# DDB1- and CUL4-associated factor 13 (CELE_ZK430.7), Caenorhabditis elegans [Q23494]

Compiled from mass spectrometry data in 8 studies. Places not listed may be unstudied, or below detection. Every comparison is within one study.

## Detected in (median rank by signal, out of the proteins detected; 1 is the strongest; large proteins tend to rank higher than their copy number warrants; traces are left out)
• gonad; no. 1000 of 2500 (1 study)
• young adult; no. 2200 of 5400 (1 study)
• adult worm; no. 1400 of 2100 (1 study)
• whole body; no. 2800 of 5100 (2 studies, 2600 to 3000)
• whole organism; no. 2500 of 3800 (2 studies, 2100 to 3000)
• whole animal; no. 4200 of 6000 (1 study)

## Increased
• ncl-1 RNAi vs control RNAi at adult day 2 [whole adult Caenorhabditis elegans worms fed E. coli HT115]: 1.5-fold (n=5)
• ncl-1 RNAi vs control RNAi at adult day 6 [whole adult Caenorhabditis elegans worms fed E. coli HT115]: 2.1-fold (n=5)
• ncl-1 RNAi vs control RNAi at adult day 12 [whole adult Caenorhabditis elegans worms fed E. coli HT115]: 1.7-fold (n=5)

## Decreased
• adult day 5 vs adult day 1 [single whole adult Caenorhabditis elegans worms]: 1.5-fold (n=11)

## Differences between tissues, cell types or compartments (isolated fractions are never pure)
• gonad vs intestine, tissue pooled from five worms [Caenorhabditis elegans]: 5.5-fold higher (n=4)